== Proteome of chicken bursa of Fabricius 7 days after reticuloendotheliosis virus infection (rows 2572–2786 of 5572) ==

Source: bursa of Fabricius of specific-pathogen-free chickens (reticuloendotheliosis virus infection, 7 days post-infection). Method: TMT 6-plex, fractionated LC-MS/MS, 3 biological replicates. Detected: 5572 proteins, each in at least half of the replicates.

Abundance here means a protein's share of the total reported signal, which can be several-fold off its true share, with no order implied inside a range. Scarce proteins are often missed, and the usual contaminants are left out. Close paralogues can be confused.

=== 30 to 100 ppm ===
- A0A1D5P2K7 Mediator complex subunit 23
- A0A1D5PCK3 ASPSCR1 tether for SLC2A4, UBX domain containing
- A0A1D5PMH2 Bromodomain adjacent to zinc finger domain 1A(predicted)
- A0A1D5PMZ2 TPR_REGION domain-containing protein
- A0A1L1RL58 Complement C3b/C4b receptor 1 (Knops blood group)(predicted)
- A0A3Q2U2D3 RIX1 domain-containing protein
- A0A3Q2UFS6 Fermitin family member 3(predicted)
- A0A3Q3A8P1 Iron-sulfur cluster assembly 2
- A0A3Q3ABC4 BEACH domain-containing protein
- A0A3Q3AGE2 Scribble planar cell polarity protein(predicted)
- A0A3Q3AKJ5 Nidogen 2(predicted)
- A0A3Q3ALC8 Chromodomain helicase DNA binding protein 8(predicted)
- A0A3Q3B2C7 WD_REPEATS_REGION domain-containing protein
- ACAD8 Acyl-CoA dehydrogenase family member 8(predicted)
- AGPAT2 1-acyl-sn-glycerol-3-phosphate acyltransferase
- AHR Aryl hydrocarbon receptor(predicted)
- AIP Aryl-hydrocarbon receptor-interacting protein
- AP1M1 AP-1 complex subunit mu-1
- APPL1 Adaptor protein, phosphotyrosine interacting with PH domain and leucine zipper 1
- ATG16L2 Autophagy related 16 like 1
- ATP5E Putative H+ transporting F1 ATP synthase epsilon subunit variant 1(predicted)
- ATP5H ATP synthase subunit d, mitochondrial
- BABAM1 BRISC and BRCA1-A complex member 1 (Fragment)(predicted)
- BCL10 CARD domain-containing protein
- BFIV21 MHC class I alpha chain 2
- BST1 ADP-ribosyl cyclase CD157
- C8H1orf123 CXXC motif containing zinc binding protein
- CACTIN Cactin, spliceosome C complex subunit
- CADM3 Cell adhesion molecule 3
- CC2D1A Coiled-coil and C2 domain containing 1B
- CD79B B-cell antigen receptor complex-associated protein beta chain
- CDK12 Cyclin dependent kinase 12
- CHDH Choline dehydrogenase
- CNPY2 Saposin B-type domain-containing protein
- COX7B Cytochrome c oxidase subunit VIIb(predicted)
- CPNE2 Copine 2(predicted)
- CPSF3 Cleavage and polyadenylation specific factor 3
- CPSF7 Cleavage and polyadenylation specific factor 7
- CST3 Cystatin
- DCAF13 DDB1- and CUL4-associated factor 13
- DCBLD2 Discoidin, CUB and LCCL domain containing 2(predicted)
- DCUN1D1 DCN1-like protein 1
- DDX10 Probable ATP-dependent RNA helicase DDX10
- DDX51 DEAD-box helicase 51
- DDX52 DExD-box helicase 52(predicted)
- DOCK11 Dedicator of cytokinesis 11
- DPF3 Zinc finger protein DPF3
- DPM1 Dolichol-phosphate mannosyltransferase subunit 1
- DRG2 OBG-type G domain-containing protein
- ECI1 Enoyl-CoA delta isomerase 1(predicted)
- ECI2 Enoyl-CoA delta isomerase 2
- eif1ad Probable RNA-binding protein EIF1AD
- EIF2B5 Eukaryotic translation initiation factor 2B subunit epsilon
- ELAC2 ElaC ribonuclease Z 2
- EMG1 EMG1 N1-specific pseudouridine methyltransferase(predicted)
- EML1 EMAP like 1
- ENPP6 Ectonucleotide pyrophosphatase/phosphodiesterase 6
- ERCC6 ERCC excision repair 6, chromatin remodeling factor
- F1NFV8 WSD domain-containing protein
- FABP3 Heart fatty acid binding protein
- FAM114A1 Protein Noxp20(predicted)
- FAM114A2 Family with sequence similarity 114 member A2
- FAM193B Family with sequence similarity 193 member B
- FAM3C ILEI domain-containing protein
- FAM63A MINDY lysine 48 deubiquitinase 1
- FMNL2 Formin like 2
- FOXO1 Fork-head domain-containing protein
- GGA3 Golgi associated, gamma adaptin ear containing, ARF binding protein 3(predicted)
- GLIPR2 GLI pathogenesis related 2
- GPD1L Glycerol-3-phosphate dehydrogenase
- GPX4 Glutathione peroxidase
- HID1 HID1 domain containing
- HIVEP2 Human immunodeficiency virus type I enhancer binding protein 2
- HSD17B12 Hydroxysteroid 17-beta dehydrogenase 12
- HTRA2 HtrA serine peptidase 2
- IFIH1 Interferon-induced helicase C domain-containing protein 1(predicted)
- ILVBL IlvB acetolactate synthase like
- INPP5B Inositol polyphosphate-5-phosphatase B
- INTS14 Integrator complex subunit 14
- ITPR1 Inositol 1,4,5-trisphosphate receptor type 1(predicted)
- IWS1 Interacts with SUPT6H, CTD assembly factor 1
- JCHAIN Joining chain of multimeric IgA and IgM(predicted)
- KDM4A Receptor-type tyrosine-protein phosphatase F isoform B(predicted)
- KIF2C Kinesin-like protein
- LBP Bactericidal permeability-increasing protein (Fragment)(predicted)
- LCAT Phosphatidylcholine-sterol acyltransferase
- LIPA Lipase
- LOC101749378 Rho GTPase activating protein 30
- LPCAT1 Lysophosphatidylcholine acyltransferase 1
- LRMP Lymphoid restricted membrane protein(predicted)
- LTBP1 Latent transforming growth factor beta binding protein 1(predicted)
- LTN1 E3 ubiquitin-protein ligase listerin
- LYPLA1 Lysophospholipase 1
- MED14 Mediator of RNA polymerase II transcription subunit 14
- METTL14 N(6)-adenosine-methyltransferase non-catalytic subunit METTL14
- MLF2 Myeloid leukemia factor 2(predicted)
- MPRIP Myosin phosphatase Rho interacting protein
- MRPL27 Mitochondrial ribosomal protein L27
- MRPS5 S5 DRBM domain-containing protein
- MSI2 Musashi RNA binding protein 2
- MTF2 PHD-type domain-containing protein
- MVK Mevalonate kinase
- NAAA N-acylethanolamine acid amidase
- NCAPG2 Non-SMC condensin II complex subunit G2
- NCOA2 Nuclear receptor coactivator
- NDC80 Kinetochore protein NDC80 homolog
- NDUFV2 NADH:ubiquinone oxidoreductase core subunit V2
- NDUFV3 Nadh dehydrogenase(predicted)
- NECTIN1 Nectin cell adhesion molecule 1
- NEDD1 WD_REPEATS_REGION domain-containing protein
- NEDD4L Z-linked neural cell expressed, developmentally down-regulated 4-like, E3 ubiquitin protein ligase(predicted)
- NEK7 Protein kinase domain-containing protein
- NELFB Negative elongation factor complex member B(predicted)
- NGLY1 Peptide-N(4)-(N-acetyl-beta-glucosaminyl)asparagine amidase
- NIPSNAP2 NIPSNAP domain-containing protein
- NMD3 60S ribosomal export protein NMD3
- NMNAT1 Nicotinamide-nucleotide adenylyltransferase
- NQO2 N-ribosyldihydronicotinamide:quinone reductase 2
- NUDCD3 NudC domain containing 3
- NUP160 Nucleoporin 160(predicted)
- NVL Nuclear VCP like(predicted)
- ODR4 Protein odr-4 homolog
- OSTF1 Osteoclast-stimulating factor 1
- OTUB1 Ubiquitin thioesterase
- PACSIN3 PACSIN 3
- PANK4 DUF89 domain-containing protein
- PCIF1 PDX1 C-terminal inhibiting factor 1
- PDCD6 Programmed cell death 6
- PGM2L1 Phosphoglucomutase 2 like 1
- PIP4K2A Phosphatidylinositol 5-phosphate 4-kinase type-2 alpha
- PLBD2 Phospholipase B-like
- PLOD2 Procollagen-lysine,2-oxoglutarate 5-dioxygenase 2
- PPIF Peptidyl-prolyl cis-trans isomerase
- PPIH Peptidyl-prolyl cis-trans isomerase
- PPP1R21 Protein phosphatase 1 regulatory subunit 21
- PPP3CB Serine/threonine-protein phosphatase
- PPT1 Palmitoyl-protein thioesterase 1(predicted)
- PRKAG1 5-AMP-activated protein kinase gamma-1 non-catalytic subunit variant 2
- PRPSAP2 Phosphoribosyl pyrophosphate synthase-associated protein 2
- PRXL2A Peroxiredoxin-like 2A
- PSMB4 Proteasome subunit beta
- PSMD11 PCI domain-containing protein(predicted)
- PTCD3 Pentatricopeptide repeat domain 3
- RAB11A Ras-related protein Rab-11A
- RAB3GAP2 RAB3 GTPase activating non-catalytic protein subunit 2(predicted)
- RAB5C Ras-related protein Rab-5C
- RABEP1 Neurocrescin(predicted)
- RAD51A DNA repair protein RAD51 homolog 1
- RANBP1 RanBD1 domain-containing protein
- RANBP10 RAN binding protein 10
- RAP2C Ras-related protein Rap-2c(predicted)
- RBL1 RB transcriptional corepressor like 1
- RBM38/RBM24 RNA-binding protein 38
- RBM45 RNA binding motif protein 45(predicted)
- RC3H1 Ring finger and CCCH-type domains 1
- RIDA Reactive intermediate imine deaminase A homolog
- RIOK2 RIO domain-containing protein
- RIPK2 Receptor-interacting serine/threonine-protein kinase 2
- RNASET2 Ribonuclease T2 (Fragment)(predicted)
- RPAP1 RNA polymerase II associated protein 1
- RPAP3 RNA polymerase II-associated protein 3
- RPIA Ribose 5-phosphate isomerase A(predicted)
- RPS27 40S ribosomal protein S27
- RPS6KB1 Ribosomal protein S6 kinase
- RSRC2 SMAP domain-containing protein
- SAP130 Histone deacetylase complex subunit SAP130
- SCFD1 Sec1 family domain containing 1(predicted)
- SCRN3 Secernin 3(predicted)
- SEPTIN8 Septin-type G domain-containing protein
- SFRP1 Secreted frizzled-related protein 1
- SGSH N-sulfoglucosamine sulfohydrolase
- SH3PXD2B SH3 and PX domains 2B
- SIRT2 Deacetylase sirtuin-type domain-containing protein
- SKP1 S-phase kinase-associated protein 1
- SLC25A20 Solute carrier family 25 member 20
- SLCO2B1 Solute carrier organic anion transporter family member
- SMC1A Structural maintenance of chromosomes 1A(predicted)
- SMG1 SMG1 nonsense mediated mRNA decay associated PI3K related kinase
- SNX32 Sorting nexin
- SPAG5 Fructose-bisphosphate aldolase(predicted)
- SRSF11 RRM domain-containing protein
- SUGP2 SURP and G-patch domain containing 2(predicted)
- SYNGR3 Synaptogyrin
- SYNPO Synaptopodin
- TAB1 PPM-type phosphatase domain-containing protein
- TARSL2 AA_TRNA_LIGASE_II domain-containing protein
- TBCD Tubulin-specific chaperone D
- TDRD7 Tudor domain-containing protein 7
- TEX264 Testis expressed 264, ER-phagy receptor(predicted)
- TOLLIP Toll-interacting protein
- TOMM70 Translocase of outer mitochondrial membrane 70
- TRAF6 TNF receptor-associated factor
- TRAPPC11 Trafficking protein particle complex subunit 11
- TRMT2A tRNA methyltransferase 2 homolog A
- TSSC4 Tumor suppressing subtransferable candidate 4(predicted)
- TSTD1 Coxsackievirus and adenovirus receptor(predicted)
- TUBG1 Tubulin gamma chain
- TXLNG Taxilin gamma
- TXNRD2 Thioredoxin reductase 2(predicted)
- TYW1 Flavodoxin-like domain-containing protein
- UBE2D3 UBIQUITIN_CONJUGAT_2 domain-containing protein
- UBE2J1 UBIQUITIN_CONJUGAT_2 domain-containing protein
- UCHL3 Ubiquitin carboxyl-terminal hydrolase
- UGT2A1 UDP-glucuronosyltransferase
- URB1 URB1 ribosome biogenesis homolog
- VEZF1 Beta globin protein 1(predicted)
- VIPAS39 VPS33B interacting protein, apical-basolateral polarity regulator, spe-39 homolog
- WDR11 WD repeat domain 11
- WDR4 tRNA (guanine-N(7)-)-methyltransferase non-catalytic subunit WDR4
- WDR75 WD repeat domain 75
- WDR91 WD repeat-containing protein 91
- YBX3 CSD_1 domain-containing protein
- ZFX Zinc finger protein, X-linked, transcript variant X2(predicted)
- ZGPAT Zinc finger CCCH-type with G patch domain-containing protein(predicted)
- ZNF638 Zinc finger protein 638